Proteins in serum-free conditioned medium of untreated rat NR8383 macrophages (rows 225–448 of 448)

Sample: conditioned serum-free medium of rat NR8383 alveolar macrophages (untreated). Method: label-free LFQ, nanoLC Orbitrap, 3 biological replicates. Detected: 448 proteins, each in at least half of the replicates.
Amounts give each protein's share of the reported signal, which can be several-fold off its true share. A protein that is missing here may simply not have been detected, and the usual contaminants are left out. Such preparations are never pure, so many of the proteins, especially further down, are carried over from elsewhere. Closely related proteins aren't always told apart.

- Prdx6 – Peroxiredoxin-6  0.036%, annotated in: cytoplasm and lysosome
- Vcl – Vinculin  0.035%, annotated in: cell membrane and cell junction
- Crip1 – Cysteine-rich protein 1  0.035%
- Nutf2 – Nuclear transport factor 2  0.034%, annotated in: cytoplasm and cytosol
- Rps28 – Small ribosomal subunit protein eS28  0.034%, annotated in: cytoplasm and cytosol
- Got2 – Aspartate aminotransferase, mitochondrial  0.034%, annotated in: mitochondrion and cell membrane
- Pak2 – Serine/threonine-protein kinase PAK 2  0.033%, annotated in: cytoplasm and nucleus
- Gsr – Glutathione reductase  0.033%, annotated in: mitochondrion and cytoplasm
- Flnc – Filamin-C  0.032%, annotated in: cytoplasm and membrane
- Ptges3 – Prostaglandin E synthase 3  0.032%, annotated in: cytoplasm
- Rps3a – Small ribosomal subunit protein eS1  0.032%, annotated in: cytoplasm and nucleus
- Pebp1 – Phosphatidylethanolamine-binding protein 1  0.031%, annotated in: cytoplasm and membrane
- Tubb2a – Tubulin beta-2A chain  0.03%, annotated in: cytoplasm and cytoskeleton
- Ube2n – Ubiquitin-conjugating enzyme E2 N  0.03%
- Ldlr – Low-density lipoprotein receptor  0.03%, annotated in: cell membrane and membrane
- Syncrip – Heterogeneous nuclear ribonucleoprotein Q  0.03%, annotated in: nucleus and nucleoplasm
- Cdc42 – Cell division control protein 42 homolog  0.03%, annotated in: cell membrane and midbody
- Clic4 – Chloride intracellular channel protein 4  0.029%, annotated in: cytoplasm and cytoskeleton
- A1m – Alpha-1-macroglobulin  0.029%, annotated in: secreted
- Hprt1 – Hypoxanthine-guanine phosphoribosyltransferase  0.029%, annotated in: cytoplasm
- Cfd – Complement factor D  0.029%, annotated in: secreted
- Pdia6 – Protein disulfide-isomerase A6  0.028%, annotated in: endoplasmic reticulum and cell membrane
- Arpc5 – Actin-related protein 2/3 complex subunit 5  0.028%, annotated in: cytoplasm and cytoskeleton
- Plod3 – Multifunctional procollagen lysine hydroxylase and glycosyltransferase LH3  0.028%, annotated in: rough endoplasmic reticulum and endoplasmic reticulum
- Rpl4 – Large ribosomal subunit protein uL4  0.028%, annotated in: cytoplasm
- Scpep1 – Retinoid-inducible serine carboxypeptidase  0.027%, annotated in: secreted
- Cast – Calpastatin  0.027%
- Coro1b – Coronin-1B  0.027%, annotated in: cytoplasm and cytoskeleton
- Jpt1 – Jupiter microtubule associated homolog 1  0.027%, annotated in: nucleus and cytoplasm
- Aprt – Adenine phosphoribosyltransferase  0.026%, annotated in: cytoplasm
- Aplp2 – Amyloid beta precursor like protein 2  0.026%, annotated in: membrane
- S100a10 – Protein S100-A10  0.026%
- Csrp1 – Cysteine and glycine-rich protein 1  0.026%, annotated in: nucleus
- Hmgb2 – High mobility group protein B2  0.026%, annotated in: nucleus and chromosome
- Hspd1 – 60 kDa heat shock protein, mitochondrial  0.025%, annotated in: mitochondrion
- Pdxk – Pyridoxal kinase  0.025%, annotated in: cytoplasm and cytosol
- Pa2g4 – Proliferation-associated protein 2G4  0.025%, annotated in: cytoplasm and nucleus
- Banf1 – Barrier-to-autointegration factor  0.025%, annotated in: nucleus and chromosome
- Cd9 – CD9 antigen  0.025%, annotated in: cell membrane and membrane
- Tbca – Tubulin-specific chaperone A  0.024%, annotated in: cytoplasm and cytoskeleton
- Hnrnpf – Heterogeneous nuclear ribonucleoprotein F  0.024%, annotated in: nucleus and nucleoplasm
- Nap1l1 – Nucleosome assembly protein 1-like 1  0.024%, annotated in: nucleus and melanosome
- Serbp1 – SERPINE1 mRNA-binding protein 1  0.024%, annotated in: cytoplasm and nucleus
- Naga – Alpha-N-acetylgalactosaminidase  0.024%, annotated in: lysosome
- Cbr1 – Carbonyl reductase [NADPH] 1  0.024%, annotated in: cytoplasm
- Gsto1 – Glutathione S-transferase omega-1  0.023%, annotated in: cytoplasm and cytosol
- Ahcy – Adenosylhomocysteinase  0.023%, annotated in: cytoplasm and melanosome
- Gars1 – Glycine--tRNA ligase  0.023%, annotated in: cytoplasm and mitochondrion
- Rps3 – Small ribosomal subunit protein uS3  0.022%, annotated in: cytoplasm and nucleus
- Sdc4 – Syndecan-4  0.022%, annotated in: membrane and secreted
- Il1rap – Interleukin-1 receptor accessory protein  0.022%, annotated in: membrane
- Hnrnpd – Heterogeneous nuclear ribonucleoprotein D0  0.022%, annotated in: nucleus and cytoplasm
- Renbp – N-acylglucosamine 2-epimerase  0.022%
- Map2k1 – Dual specificity mitogen-activated protein kinase kinase 1  0.022%, annotated in: cytoplasm and cytoskeleton
- Asns – Asparagine synthetase [glutamine-hydrolyzing]  0.021%
- Comp – Cartilage oligomeric matrix protein  0.021%, annotated in: secreted and extracellular space
- Pafah1b1 – Platelet-activating factor acetylhydrolase IB subunit alpha  0.021%, annotated in: cytoplasm and cytoskeleton
- Bin2 – Bridging integrator 2  0.021%, annotated in: cytoplasm and cell projection
- Ptpn6 – Tyrosine-protein phosphatase non-receptor type 6  0.021%, annotated in: cytoplasm and nucleus
- Blvra – Biliverdin reductase A  0.021%, annotated in: cytoplasm and cytosol
- Rps8 – Small ribosomal subunit protein eS8  0.021%, annotated in: cytoplasm and membrane
- Psme2 – Proteasome activator complex subunit 2  0.021%
- S100a4 – Protein S100-A4  0.02%, annotated in: secreted and nucleus
- Calm3/Calm2/Calm1 – Calmodulin-3  0.02%, annotated in: cytoplasm and cytoskeleton
- Nucb2 – Nucleobindin-2  0.02%, annotated in: Golgi and endoplasmic reticulum
- Ybx1 – Y-box-binding protein 1  0.02%, annotated in: cytoplasm and nucleus
- Pgm1 – Phosphoglucomutase-1  0.02%, annotated in: cytoplasm
- Psmc3 – 26S proteasome regulatory subunit 6A  0.019%, annotated in: cytoplasm and nucleus
- Gmfb – Glia maturation factor beta  0.019%
- Xpnpep1 – Xaa-Pro aminopeptidase 1  0.019%, annotated in: cytoplasm
- Adam17 – Disintegrin and metalloproteinase domain-containing protein 17  0.019%, annotated in: membrane
- Itm2b – Integral membrane protein 2B  0.018%, annotated in: Golgi and cell membrane
- Q5U2Q3 – Ester hydrolase C11orf54 homolog  0.018%, annotated in: nucleus and cytoplasm
- Gpx1 – Glutathione peroxidase 1  0.018%, annotated in: cytoplasm and mitochondrion
- Atp6ap2 – Renin receptor  0.018%, annotated in: endoplasmic reticulum and lysosome
- Lrrfip1 – Leucine-rich repeat flightless-interacting protein 1  0.018%, annotated in: nucleus and cytoplasm
- Vars1 – Valine--tRNA ligase  0.017%
- Eif2s3 – Eukaryotic translation initiation factor 2 subunit 3, X-linked  0.017%, annotated in: cytoplasm and cytosol
- Eif3j – Eukaryotic translation initiation factor 3 subunit J  0.017%, annotated in: cytoplasm
- Rpl10a – Large ribosomal subunit protein uL1  0.016%, annotated in: cytoplasm
- Glrx3 – Glutaredoxin-3  0.016%, annotated in: cytoplasm and cytosol
- Ncf2 – Neutrophil cytosol factor 2  0.016%, annotated in: cytoplasm
- Rplp0 – Large ribosomal subunit protein uL10  0.016%, annotated in: nucleus and cytoplasm
- Stmn1 – Stathmin  0.016%, annotated in: cytoplasm and cytoskeleton
- Anp32b – Acidic leucine-rich nuclear phosphoprotein 32 family member B  0.016%, annotated in: nucleus
- Rack1 – Small ribosomal subunit protein RACK1  0.015%, annotated in: cell membrane and cytoplasm
- Eif2s1 – Eukaryotic translation initiation factor 2 subunit 1  0.015%, annotated in: cytoplasm and stress granule
- Erp29 – Endoplasmic reticulum resident protein 29  0.015%, annotated in: endoplasmic reticulum and melanosome
- Psma5 – Proteasome subunit alpha type-5  0.014%, annotated in: cytoplasm and nucleus
- Dab2 – Disabled homolog 2  0.014%, annotated in: cytoplasm and cytoplasmic vesicle
- Rps10 – Small ribosomal subunit protein eS10  0.014%, annotated in: cytoplasm and nucleus
- Nagk – N-acetyl-D-glucosamine kinase  0.014%
- Rpl12 – Large ribosomal subunit protein uL11  0.013%, annotated in: cytoplasm
- Nrcam – Neuronal cell adhesion molecule  0.013%, annotated in: cell membrane and cell projection
- Rpl7a – Large ribosomal subunit protein eL8  0.013%, annotated in: cytoplasm
- Ap1b1 – AP-1 complex subunit beta-1  0.013%, annotated in: Golgi and cytoplasmic vesicle
- Cpped1 – Serine/threonine-protein phosphatase CPPED1  0.013%, annotated in: cytoplasm
- Rpl14 – Large ribosomal subunit protein eL14  0.013%, annotated in: cytoplasm
- Gnas – Protein ALEX  0.013%, annotated in: cell membrane and cell projection
- Gbp2 – Guanylate-binding protein 2  0.013%, annotated in: cytoplasmic vesicle membrane and Golgi
- Rps17 – Small ribosomal subunit protein eS17  0.013%, annotated in: cytoplasm and nucleus
- Psma7 – Proteasome subunit alpha type-7  0.013%, annotated in: cytoplasm and nucleus
- Txnl1 – Thioredoxin-like protein 1  0.013%, annotated in: cytoplasm and nucleus
- Rps4x – Small ribosomal subunit protein eS4  0.012%, annotated in: cytoplasm and nucleus
- Rps19 – Small ribosomal subunit protein eS19  0.012%, annotated in: cytoplasm and nucleus
- Rps25 – Small ribosomal subunit protein eS25  0.012%, annotated in: cytoplasm
- Vwa5a – von Willebrand factor A domain-containing protein 5A  0.012%
- Rad23b – UV excision repair protein RAD23 homolog B  0.012%, annotated in: nucleus and cytoplasm
- Aldh9a1 – 4-trimethylaminobutyraldehyde dehydrogenase  0.012%, annotated in: cytoplasm and cytosol
- Acp1 – Low molecular weight phosphotyrosine protein phosphatase  0.012%, annotated in: cytoplasm
- Rpl7 – Large ribosomal subunit protein uL30  0.012%, annotated in: cytoplasm
- Clstn1 – Calsyntenin-1  0.012%, annotated in: postsynaptic cell membrane and endoplasmic reticulum
- Khsrp – Far upstream element-binding protein 2  0.012%, annotated in: nucleus and cytoplasm
- Rps2 – Small ribosomal subunit protein uS5  0.012%, annotated in: cytoplasm and nucleus
- Rpl6 – Large ribosomal subunit protein eL6  0.012%, annotated in: cytoplasm and cytosol
- Psma6 – Proteasome subunit alpha type-6  0.011%, annotated in: cytoplasm and nucleus
- Eif1a – Eukaryotic translation initiation factor 1A  0.011%, annotated in: cytoplasm
- Asah1 – Acid ceramidase  0.011%, annotated in: lysosome and secreted
- Rps14 – Small ribosomal subunit protein uS11  0.011%, annotated in: cytoplasm and nucleus
- Ppid – Peptidyl-prolyl cis-trans isomerase D  0.011%, annotated in: cytoplasm and nucleus
- Col1a1 – Collagen alpha-1(I) chain  0.011%, annotated in: secreted and extracellular space
- Aars1 – Alanine--tRNA ligase, cytoplasmic  0.011%, annotated in: cytoplasm and nucleus
- Rab1A – Ras-related protein Rab-1A  0.011%, annotated in: Golgi and endoplasmic reticulum
- Nedd8 – Ubiquitin-like protein NEDD8  0.011%, annotated in: nucleus
- Psmd1 – 26S proteasome non-ATPase regulatory subunit 1  0.011%
- Paics – Bifunctional phosphoribosylaminoimidazole carboxylase/phosphoribosylaminoimidazole succinocarboxamide synthetase  0.01%
- Dbnl – Drebrin-like protein  0.01%, annotated in: cytoplasm and cytoskeleton
- Pacsin2 – Protein kinase C and casein kinase substrate in neurons 2 protein  0.01%, annotated in: cytoplasm and cytoskeleton
- Icam1 – Intercellular adhesion molecule 1  0.0099%, annotated in: membrane
- Nsfl1c – NSFL1 cofactor p47  0.0098%, annotated in: nucleus and Golgi
- Otub1 – Ubiquitin thioesterase OTUB1  0.0098%, annotated in: cytoplasm
- Hdgf – Hepatoma-derived growth factor  0.0098%, annotated in: nucleus and cytoplasm
- Rpl3 – Large ribosomal subunit protein uL3  0.0097%, annotated in: nucleus and nucleolus
- Nit2 – Omega-amidase NIT2  0.0097%, annotated in: cytoplasm
- Spp1 – Osteopontin  0.0096%, annotated in: secreted
- Nherf1 – Na(+)/H(+) exchange regulatory cofactor NHE-RF1  0.0096%, annotated in: cytoplasm and apical cell membrane
- Pafah1b2 – Platelet-activating factor acetylhydrolase IB subunit alpha2  0.0096%, annotated in: cytoplasm
- Enoph1 – Enolase-phosphatase E1  0.0095%, annotated in: cytoplasm and nucleus
- Dync1h1 – Cytoplasmic dynein 1 heavy chain 1  0.0095%, annotated in: cytoplasm and cytoskeleton
- Jpt2 – Jupiter microtubule associated homolog 2  0.0095%, annotated in: cytoplasm and nucleus
- Cxcl10 – C-X-C motif chemokine 10  0.0094%, annotated in: secreted
- Rbmxrtl/Rbmxl1/Rbmx – RNA-binding motif protein, X chromosome retrogene-like  0.0093%, annotated in: nucleus
- Atp6v1c1 – V-type proton ATPase subunit C 1  0.0093%, annotated in: cytoplasmic vesicle and secretory vesicle
- Cltb – Clathrin light chain B  0.0092%, annotated in: cytoplasmic vesicle membrane and membrane
- Glrx – Glutaredoxin-1  0.0092%, annotated in: cytoplasm
- Rpl13 – Large ribosomal subunit protein eL13  0.0092%, annotated in: cytoplasm
- Cdv3 – Protein CDV3 homolog  0.0091%, annotated in: cytoplasm
- Sumo2/Sumo3 – Small ubiquitin-related modifier 2  0.009%, annotated in: nucleus and pml body
- Atox1 – Copper transport protein ATOX1  0.0089%
- Gyg1 – Glycogenin-1  0.0087%, annotated in: cytoplasm and nucleus
- Hmgn5 – High mobility group nucleosome-binding domain-containing protein 5  0.0086%, annotated in: nucleus
- Apeh – Acylamino-acid-releasing enzyme  0.0086%, annotated in: cytoplasm
- Serping1 – Plasma protease C1 inhibitor  0.0086%, annotated in: secreted
- Chmp4c – Charged multivesicular body protein 4c  0.0084%, annotated in: cytoplasm and cytosol
- Igf1 – Insulin-like growth factor 1  0.0083%, annotated in: secreted
- Rab7a – Ras-related protein Rab-7a  0.0082%, annotated in: cytoplasmic vesicle and phagosome membrane
- Tpp1 – Tripeptidyl-peptidase 1  0.0082%, annotated in: lysosome and melanosome
- Psmc4 – 26S proteasome regulatory subunit 6B  0.0081%, annotated in: cytoplasm and nucleus
- Rpl27 – Large ribosomal subunit protein eL27  0.0081%, annotated in: cytoplasm and cytosol
- Pfdn2 – Prefoldin subunit 2  0.0079%, annotated in: nucleus and cytoplasm
- Eif4h – Eukaryotic translation initiation factor 4H  0.0078%, annotated in: cytoplasm and perinuclear region
- Fuca1 – Tissue alpha-L-fucosidase  0.0078%, annotated in: lysosome
- Crk – Adapter molecule crk  0.0076%, annotated in: cytoplasm and cell membrane
- Snx5 – Sorting nexin-5  0.0076%, annotated in: endosome and early endosome
- Erap1 – Endoplasmic reticulum aminopeptidase 1  0.0075%, annotated in: endoplasmic reticulum
- Bcat1 – Branched-chain-amino-acid aminotransferase, cytosolic  0.0074%, annotated in: cytoplasm
- Rps27a/Uba52/Ubb/… – Ubiquitin-ribosomal protein eS31 fusion protein  0.0073%, annotated in: cytoplasm and nucleus
- Vps26a – Vacuolar protein sorting-associated protein 26A  0.0072%, annotated in: cytoplasm and endosome membrane
- Cyb5a – Cytochrome b5  0.007%, annotated in: endoplasmic reticulum and microsome membrane
- Rpl11 – Large ribosomal subunit protein uL5  0.007%, annotated in: nucleus and nucleolus
- Rbp2 – Retinol-binding protein 2  0.007%, annotated in: cytoplasm
- Ddb1 – DNA damage-binding protein 1  0.0068%, annotated in: cytoplasm and nucleus
- Mapre1 – Microtubule-associated protein RP/EB family member 1  0.0065%, annotated in: cytoplasm and cytoskeleton
- Amdhd2 – N-acetylglucosamine-6-phosphate deacetylase  0.0064%
- Gss – Glutathione synthetase  0.0063%
- Hk2 – Hexokinase-2  0.0061%, annotated in: mitochondrion and cytoplasm
- Marcks – Myristoylated alanine-rich C-kinase substrate  0.006%, annotated in: cell membrane and cytoplasm
- Septin2 – Septin-2  0.006%, annotated in: cytoplasm and cytoskeleton
- Atp6v1f – V-type proton ATPase subunit F  0.0059%, annotated in: cytoplasmic vesicle and secretory vesicle
- Nmt1 – Glycylpeptide N-tetradecanoyltransferase 1  0.0059%, annotated in: cytoplasm and cytosol
- Prkar1a – cAMP-dependent protein kinase type I-alpha regulatory subunit  0.0059%, annotated in: cell membrane
- Mfge8 – Lactadherin  0.0059%, annotated in: membrane and secreted
- Eif3h – Eukaryotic translation initiation factor 3 subunit H  0.0059%, annotated in: cytoplasm
- Psmc2 – 26S proteasome regulatory subunit 7  0.0059%, annotated in: cytoplasm
- Lpp – Lipoma-preferred partner homolog  0.0058%, annotated in: nucleus and cytoplasm
- Galm – Galactose mutarotase  0.0057%, annotated in: cytoplasm
- Grb2 – Growth factor receptor-bound protein 2  0.0057%, annotated in: nucleus and cytoplasm
- Rps11 – Small ribosomal subunit protein uS17  0.0057%, annotated in: cytoplasm and nucleus
- Rps16 – Small ribosomal subunit protein uS9  0.0057%, annotated in: cytoplasm and nucleus
- Rps20 – Small ribosomal subunit protein uS10  0.0056%, annotated in: cytoplasm
- Rpl10 – Large ribosomal subunit protein uL16  0.0056%, annotated in: cytoplasm
- Srsf2 – Serine/arginine-rich splicing factor 2  0.0055%, annotated in: nucleus
- Cnbp – CCHC-type zinc finger nucleic acid binding protein  0.0055%, annotated in: nucleus and cytoplasm
- Igf2 – Insulin-like growth factor 2  0.0053%, annotated in: secreted
- Fkbp4 – Peptidyl-prolyl cis-trans isomerase FKBP4  0.0049%, annotated in: cytoplasm and cytosol
- Rps15a – Small ribosomal subunit protein uS8  0.0049%, annotated in: cytoplasm and nucleus
- Gsta5/Gsta3/Gsta2/… – Glutathione S-transferase alpha-5  0.0047%, annotated in: cytoplasm
- Psma3 – Proteasome subunit alpha type-3  0.0046%, annotated in: cytoplasm and nucleus
- Ccdc80 – Coiled-coil domain-containing protein 80  0.0046%, annotated in: secreted and extracellular space
- Echs1 – Enoyl-CoA hydratase, mitochondrial  0.0046%, annotated in: mitochondrion
- Ppp1ca/Ppp1cb – Serine/threonine-protein phosphatase PP1-alpha catalytic subunit  0.0046%, annotated in: cytoplasm and nucleus
- Col1a2 – Collagen alpha-2(I) chain  0.0045%, annotated in: secreted and extracellular space
- Mat2a – S-adenosylmethionine synthase isoform type-2  0.0045%
- Rpl8 – Large ribosomal subunit protein uL2  0.0045%, annotated in: cytoplasm
- Reep5 – Receptor expression-enhancing protein 5  0.0042%, annotated in: endoplasmic reticulum and sarcoplasmic reticulum membrane
- Adk – Adenosine kinase  0.0041%, annotated in: nucleus
- Sparc – SPARC  0.004%, annotated in: secreted and extracellular space
- Psma2 – Proteasome subunit alpha type-2  0.0039%, annotated in: cytoplasm and nucleus
- Wipf1 – WAS/WASL-interacting protein family member 1  0.0038%, annotated in: cytoplasmic vesicle and cytoplasm
- Dld – Dihydrolipoyl dehydrogenase, mitochondrial  0.0037%, annotated in: mitochondrion and nucleus
- Thop1 – Thimet oligopeptidase  0.0037%, annotated in: cytoplasm
- Adprh – ADP-ribosylhydrolase ARH1  0.0036%
- Rpl18a – Large ribosomal subunit protein eL20  0.0035%, annotated in: cytoplasm
- Txndc12 – Thioredoxin domain-containing protein 12  0.0034%, annotated in: endoplasmic reticulum
- Nudt5 – ADP-sugar pyrophosphatase  0.0033%, annotated in: nucleus
- Rpl23a – Large ribosomal subunit protein uL23  0.003%, annotated in: cytoplasm and nucleus
- Psmd9 – 26S proteasome non-ATPase regulatory subunit 9  0.003%
- Strap – Serine-threonine kinase receptor-associated protein  0.0028%, annotated in: cytoplasm and nucleus
- Optn – Optineurin  0.0027%, annotated in: cytoplasm and perinuclear region
- Elob – Elongin-B  0.0027%, annotated in: nucleus
- Igfbp2 – Insulin-like growth factor-binding protein 2  0.0026%, annotated in: secreted
- Bpnt1 – 3'(2'),5'-bisphosphate nucleotidase 1  0.0025%
- Galns – N-acetylgalactosamine-6-sulfatase  0.0025%, annotated in: lysosome
- Prep – Prolyl endopeptidase  0.0021%, annotated in: cytoplasm